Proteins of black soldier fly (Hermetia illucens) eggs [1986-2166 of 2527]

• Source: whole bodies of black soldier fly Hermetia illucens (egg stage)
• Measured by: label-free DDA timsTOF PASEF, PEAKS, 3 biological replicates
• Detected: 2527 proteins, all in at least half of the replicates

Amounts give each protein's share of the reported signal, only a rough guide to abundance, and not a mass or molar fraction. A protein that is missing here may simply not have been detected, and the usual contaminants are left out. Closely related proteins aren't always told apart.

XP_037923486.1 (WD repeat-containing protein 89 isoform X2): 0.27 ppm; XP_037902990.1 (uncharacterized protein LOC119646572): 0.27 ppm; XP_037917857.1 (39S ribosomal protein L17 mitochondrial): 0.27 ppm; XP_037914339.1 (atypical protein kinase C isoform X2): 0.27 ppm; XP_037924574.1 (elongation factor Tu): 0.27 ppm; XP_037902793.1 (phospholipase A2 group XV-like): 0.27 ppm; XP_037926358.1 (probable trafficking protein particle complex subunit 13 homolog): 0.27 ppm; XP_037913997.1 (nuclear pore complex protein Nup88): 0.26 ppm; XP_037908237.1 (growth arrest and DNA damage-inducible proteins-interacting protein 1): 0.26 ppm, detected in 2 of 3; XP_037915506.1 (borealin-like isoform X1): 0.26 ppm, detected in 2 of 3; XP_037911210.1 (uncharacterized protein LOC119651622 isoform X1): 0.26 ppm, detected in 2 of 3; XP_037902860.1 (importin-11): 0.26 ppm, detected in 2 of 3; XP_037924716.1 (aurora kinase B): 0.26 ppm; XP_037913063.1 (zinc transporter 2 isoform X1): 0.26 ppm, detected in 2 of 3; XP_037927065.1 (guanine nucleotide-binding protein-like 1): 0.26 ppm; XP_037913038.1 (origin recognition complex subunit 2): 0.26 ppm, detected in 2 of 3; XP_037919799.1 (protein TIPIN homolog): 0.26 ppm; XP_037924609.1 (28S ribosomal protein S28 mitochondrial): 0.26 ppm; XP_037919721.1 (dnaJ homolog subfamily C member 25 homolog): 0.26 ppm; XP_037922993.1 (serine/threonine-protein phosphatase 2A 56 kDa regulatory subunit gamma isoform isoform X6): 0.25 ppm; XP_037918981.1 (origin recognition complex subunit 5): 0.25 ppm; XP_037922030.1 (RNA-binding protein Musashi homolog 2 isoform X4): 0.25 ppm; XP_037904314.1 (calcium-binding mitochondrial carrier protein SCaMC-3 isoform X4): 0.25 ppm; XP_037924885.1 (microtubule-associated protein Jupiter isoform X2): 0.25 ppm, detected in 2 of 3.
XP_037916046.1 (RILP-like protein homolog isoform X3): 0.25 ppm; XP_037905969.1 (endothelial differentiation-related factor 1 homolog isoform X2): 0.25 ppm; XP_037926738.1 (endoplasmic reticulum lectin 1 isoform X3): 0.25 ppm; XP_037917867.1 (CD2 antigen cytoplasmic tail-binding protein 2 homolog): 0.25 ppm; XP_037919814.1 (probable 60S ribosomal protein L37-A): 0.25 ppm, detected in 2 of 3; XP_037903652.1 (PI-PLC X domain-containing protein 1): 0.25 ppm; XP_037924468.1 (uncharacterized protein LOC119660141 isoform X2): 0.25 ppm, detected in 2 of 3; XP_037910181.1 (reticulon-4-interacting protein 1 mitochondrial): 0.25 ppm; XP_037907454.1 (uncharacterized protein LOC119649402): 0.25 ppm; XP_037920473.1 (sentrin-specific protease-like isoform X2): 0.25 ppm; XP_037904101.1 (origin recognition complex subunit 4): 0.25 ppm; XP_037905880.1 (MIT domain-containing protein 1): 0.25 ppm, detected in 2 of 3; XP_037903061.1 (probable DNA replication complex GINS protein PSF2): 0.25 ppm; XP_037910954.1 (glutamyl-tRNA(Gln) amidotransferase subunit B mitochondrial): 0.25 ppm; XP_037902889.1 (peptidyl-prolyl cis-trans isomerase-like 3): 0.25 ppm, detected in 2 of 3; XP_037904767.1 (formin-binding protein 1-like isoform X6): 0.25 ppm, detected in 2 of 3; XP_037922899.1 (ribonuclease H2 subunit B): 0.25 ppm; XP_037911753.1 (negative elongation factor A): 0.24 ppm; XP_037916260.1 (endophilin-B1 isoform X2): 0.24 ppm; XP_037902754.1 (cleavage and polyadenylation specificity factor subunit 1): 0.24 ppm, detected in 2 of 3; XP_037902778.1 (ER membrane protein complex subunit 7 homolog): 0.24 ppm; XP_037924686.1 (heme oxygenase 2): 0.24 ppm; XP_037926461.1 (uncharacterized protein LOC119661271 isoform X2): 0.24 ppm; XP_037925983.1 (cytidine deaminase-like isoform X1): 0.24 ppm, detected in 2 of 3.
XP_037922327.1 (ras-like protein 1): 0.24 ppm, detected in 2 of 3; XP_037909350.1 (zinc carboxypeptidase): 0.24 ppm; XP_037925527.1 (caspase): 0.24 ppm, detected in 2 of 3; XP_037914325.1 (large subunit GTPase 1 homolog): 0.24 ppm; XP_037910245.1 (peroxisomal carnitine O-octanoyltransferase-like isoform X1): 0.24 ppm; XP_037915607.1 (glyoxylate reductase/hydroxypyruvate reductase-like isoform X2): 0.24 ppm, detected in 2 of 3; XP_037920023.1 (glutamyl-tRNA(Gln) amidotransferase subunit A mitochondrial): 0.23 ppm; XP_037906471.1 (ankyrin repeat-containing protein kinase A): 0.23 ppm, detected in 2 of 3; XP_037911093.1 (very long-chain-fatty-acid--CoA ligase bubblegum-like): 0.23 ppm, detected in 2 of 3; XP_037913081.1 (DNA polymerase alpha subunit B): 0.23 ppm; XP_037922388.1 (zinc finger RNA-binding protein isoform X3): 0.23 ppm; XP_037907015.1 (acyl carrier protein mitochondrial isoform X2): 0.23 ppm; XP_037925284.1 (regulatory-associated protein of mTOR): 0.23 ppm, detected in 2 of 3; XP_037908727.1 (epsin-1 isoform X5): 0.23 ppm; XP_037912167.1 (uncharacterized protein LOC119652258): 0.23 ppm; XP_037916668.1 (lachesin-like): 0.23 ppm; XP_037904906.1 (tumor suppressor candidate 3): 0.23 ppm; XP_037914575.1 (NAD kinase-like isoform X3): 0.23 ppm, detected in 2 of 3; XP_037915003.1 (uncharacterized protein LOC119653915): 0.23 ppm, detected in 2 of 3; XP_037922174.1 (cytochrome b-c1 complex subunit 6 mitochondrial): 0.23 ppm, detected in 2 of 3; XP_037905652.1 (probable malonyl-CoA-acyl carrier protein transacylase mitochondrial): 0.23 ppm, detected in 2 of 3; XP_037905137.1 (serine/threonine-protein kinase tricornered): 0.23 ppm; XP_037918361.1 (serine/threonine-protein kinase MARK2 isoform X3): 0.23 ppm, detected in 2 of 3; XP_037912636.1 (uncharacterized protein LOC119652514): 0.23 ppm.
XP_037905795.1 (charged multivesicular body protein 1b): 0.23 ppm, detected in 2 of 3; XP_037914532.1 (liprin-beta-1 isoform X8): 0.23 ppm; XP_037916126.1 (fatty-acid amide hydrolase 2-like): 0.23 ppm; XP_037910371.1 (retinol dehydrogenase 13-like): 0.22 ppm, detected in 2 of 3; XP_037908525.1 (flocculation protein FLO11): 0.22 ppm, detected in 2 of 3; XP_037905574.1 (THO complex subunit 6): 0.22 ppm; XP_037913257.1 (UPF0047 protein YjbQ): 0.22 ppm, detected in 2 of 3; XP_037908349.1 (acylglycerol kinase mitochondrial): 0.22 ppm; XP_037915464.1 (protein ROP isoform X2): 0.22 ppm, detected in 2 of 3; XP_037913933.1 (CCR4-NOT transcription complex subunit 9): 0.22 ppm, detected in 2 of 3; XP_037917873.1 (DNA repair endonuclease XPF): 0.22 ppm, detected in 2 of 3; XP_037921562.1 (ubiquitin conjugation factor E4 A): 0.22 ppm, detected in 2 of 3; XP_037913674.1 (trafficking protein particle complex subunit 6b): 0.22 ppm; XP_037912211.1 (dTTP/UTP pyrophosphatase): 0.22 ppm, detected in 2 of 3; XP_037917353.1 (invertebrate-type lysozyme 3-like isoform X2): 0.22 ppm, detected in 2 of 3; XP_037910102.1 (kynurenine formamidase-like isoform X1): 0.22 ppm, detected in 2 of 3; XP_037914299.1 (uncharacterized protein LOC119653609): 0.22 ppm; XP_037915873.1 (mevalonate kinase): 0.22 ppm, detected in 2 of 3; XP_037905560.1 (paired amphipathic helix protein Sin3a isoform X4): 0.21 ppm; XP_037903255.1 (m-AAA protease-interacting protein 1 mitochondrial): 0.21 ppm; XP_037911894.1 (uncharacterized protein LOC119652031): 0.21 ppm, detected in 2 of 3; XP_037917344.1 (sterol O-acyltransferase 1-like): 0.21 ppm, detected in 2 of 3; XP_037911296.1 (protein bicaudal C isoform X2): 0.21 ppm, detected in 2 of 3; XP_037907685.1 (glutaminyl-peptide cyclotransferase-like): 0.21 ppm.
XP_037914682.1 (uncharacterized protein LOC119653765): 0.21 ppm, detected in 2 of 3; XP_037924675.1 (zinc finger FYVE domain-containing protein 26 homolog isoform X1): 0.21 ppm, detected in 2 of 3; XP_037911232.1 (oxysterol-binding protein-related protein 1 isoform X2): 0.21 ppm; XP_037911929.1 (adenylosuccinate lyase-like): 0.21 ppm; XP_037926350.1 (uncharacterized protein LOC119661201 isoform X2): 0.21 ppm, detected in 2 of 3; XP_037912433.1 (neurogenic protein big brain): 0.21 ppm, detected in 2 of 3; XP_037911309.1 (tetraspanin-13): 0.21 ppm, detected in 2 of 3; XP_037917246.1 (histone H1-II-like): 0.21 ppm, detected in 2 of 3; XP_037922788.1 (isocitrate dehydrogenase): 0.21 ppm; XP_037914933.1 (diphthine--ammonia ligase): 0.21 ppm; XP_037907827.1 (exocyst complex component 7): 0.21 ppm; XP_037923145.1 (ragulator complex protein LAMTOR2 homolog): 0.21 ppm; XP_037916036.1 (acid phosphatase type 7 isoform X2): 0.2 ppm, detected in 2 of 3; XP_037908472.1 (probable trafficking protein particle complex subunit 2 isoform X2): 0.2 ppm; XP_037909617.1 (uncharacterized protein LOC119650701 isoform X2): 0.2 ppm, detected in 2 of 3; XP_037926136.1 (host cell factor isoform X2): 0.2 ppm, detected in 2 of 3; XP_037917516.1 (exosome complex component RRP41): 0.2 ppm; XP_037919727.1 (signal peptidase complex subunit 1): 0.2 ppm, detected in 2 of 3; XP_037908452.1 (peptidyl-prolyl cis-trans isomerase-like 1 isoform X2): 0.2 ppm, detected in 2 of 3; XP_037917412.1 (carboxypeptidase D isoform X2): 0.2 ppm, detected in 2 of 3; XP_037923229.1 (charged multivesicular body protein 2b-B): 0.2 ppm; XP_037907115.1 (probable 28S ribosomal protein S10 mitochondrial): 0.2 ppm; XP_037917357.1 (cell division control protein 45 homolog): 0.2 ppm, detected in 2 of 3; XP_037903451.1 (transmembrane protein 268 isoform X4): 0.2 ppm, detected in 2 of 3.
XP_037902792.1 (HEAT repeat-containing protein 6): 0.2 ppm; XP_037923422.1 (vacuolar protein sorting-associated protein 16 homolog): 0.2 ppm, detected in 2 of 3; XP_037918083.1 (uncharacterized protein LOC119655952): 0.2 ppm, detected in 2 of 3; XP_037910002.1 (uncharacterized protein LOC119650895): 0.2 ppm, detected in 2 of 3; XP_037917900.1 (probable DNA replication complex GINS protein PSF3): 0.2 ppm, detected in 2 of 3; XP_037904613.1 (akirin): 0.2 ppm, detected in 2 of 3; XP_037911083.1 (glucose-6-phosphate 1-epimerase isoform X2): 0.2 ppm, detected in 2 of 3; XP_037906169.1 (cleft lip and palate transmembrane protein 1 homolog): 0.2 ppm, detected in 2 of 3; XP_037911517.1 (WD repeat-containing protein 20 isoform X2): 0.2 ppm, detected in 2 of 3; XP_037910967.1 (probable ATP-dependent RNA helicase DDX23): 0.2 ppm; XP_037925782.1 (coiled-coil domain-containing protein 47): 0.2 ppm, detected in 2 of 3; XP_037913083.1 (uridine diphosphate glucose pyrophosphatase NUDT14-like): 0.19 ppm; XP_037904671.1 (probable RNA-binding protein EIF1AD): 0.19 ppm, detected in 2 of 3; XP_037919343.1 (translation initiation factor eIF-2B subunit epsilon): 0.19 ppm; XP_037912556.1 (short-chain specific acyl-CoA dehydrogenase mitochondrial-like): 0.19 ppm; XP_037916505.1 (cytochrome b-c1 complex subunit 10-like): 0.19 ppm, detected in 2 of 3; XP_037916019.1 (leucine-rich repeat-containing protein 57): 0.19 ppm; XP_037921635.1 (translation initiation factor eIF-2B subunit beta): 0.19 ppm, detected in 2 of 3; XP_037921157.1 (probable isoaspartyl peptidase/L-asparaginase CG7860): 0.19 ppm, detected in 2 of 3; XP_037917009.1 (NADH dehydrogenase [ubiquinone] 1 alpha subcomplex assembly factor 2): 0.19 ppm, detected in 2 of 3; XP_037908710.1 (cAMP-dependent protein kinase type I regulatory subunit isoform X3): 0.19 ppm; XP_037911189.1 (E3 ubiquitin-protein ligase CHIP isoform X2): 0.19 ppm; XP_037919948.1 (DNA replication complex GINS protein PSF1-like): 0.19 ppm; XP_037926842.1 (ATPase family AAA domain-containing protein 1-B-like): 0.19 ppm.
XP_037922395.1 (E3 ubiquitin-protein ligase Iruka): 0.19 ppm; XP_037923147.1 (mitochondrial import inner membrane translocase subunit TIM16): 0.19 ppm, detected in 2 of 3; XP_037908461.1 (dehydrogenase/reductase SDR family member 4-like): 0.18 ppm; XP_037917858.1 (tetratricopeptide repeat protein 33-like): 0.18 ppm, detected in 2 of 3; XP_037920229.1 (ubiquitin carboxyl-terminal hydrolase 30 homolog): 0.18 ppm, detected in 2 of 3; XP_037920607.1 (nucleosomal histone kinase 1-like): 0.18 ppm, detected in 2 of 3; XP_037925077.1 (uncharacterized protein LOC119660523): 0.18 ppm, detected in 2 of 3; XP_037909133.1 (dnaJ homolog subfamily C member 5 homolog isoform X4): 0.18 ppm, detected in 2 of 3; XP_037905424.1 (tyrosine-protein phosphatase 69D isoform X2): 0.18 ppm; XP_037912162.1 (nicastrin): 0.18 ppm; XP_037920901.1 (FAST kinase domain-containing protein 4): 0.18 ppm; XP_037920330.1 (glutathione synthetase-like isoform X1): 0.18 ppm, detected in 2 of 3; XP_037914016.1 (uncharacterized protein LOC119653470 isoform X2): 0.18 ppm, detected in 2 of 3; XP_037916324.1 (histone H1-like): 0.18 ppm; XP_037916818.1 (GPI mannosyltransferase 2): 0.18 ppm, detected in 2 of 3; XP_037906672.1 (uncharacterized protein LOC119648859): 0.18 ppm, detected in 2 of 3; XP_037907694.1 (ragulator complex protein LAMTOR4 homolog): 0.18 ppm; XP_037914313.1 (phosphoenolpyruvate carboxykinase): 0.18 ppm; XP_037916119.1 (protein lethal(2)k10201): 0.18 ppm; XP_037913752.1 (uncharacterized protein LOC119653235): 0.17 ppm, detected in 2 of 3; XP_037924737.1 (very low-density lipoprotein receptor-like isoform X3): 0.17 ppm, detected in 2 of 3; XP_037919599.1 (28S ribosomal protein S18c mitochondrial): 0.17 ppm; XP_037910734.1 (uncharacterized protein LOC119651289): 0.17 ppm, detected in 2 of 3; XP_037911735.1 (uncharacterized protein LOC119651954): 0.17 ppm.
XP_037905088.1 (oxysterol-binding protein-related protein 11): 0.17 ppm; XP_037902939.1 (28S ribosomal protein S7 mitochondrial): 0.17 ppm; XP_037924493.1 (twinfilin): 0.17 ppm; XP_037919662.1 (G2/mitotic-specific cyclin-B3 isoform X2): 0.17 ppm; XP_037905446.1 (probable protein phosphatase 2C T23F11.1): 0.17 ppm, detected in 2 of 3; XP_037924891.1 (alpha-N-acetylgalactosaminidase): 0.17 ppm, detected in 2 of 3; XP_037914565.1 (inositol polyphosphate multikinase): 0.17 ppm, detected in 2 of 3; XP_037909532.1 (myosin heavy chain 95F isoform X3): 0.17 ppm, detected in 2 of 3; XP_037909954.1 (DNA repair protein RAD51 homolog A): 0.17 ppm; XP_037923403.1 (vacuolar protein sorting-associated protein 45): 0.17 ppm, detected in 2 of 3; XP_037924587.1 (protein farnesyltransferase subunit beta): 0.17 ppm; XP_037905686.1 (splicing factor 3A subunit 2): 0.17 ppm; XP_037915744.1 (PSME3-interacting protein): 0.16 ppm, detected in 2 of 3.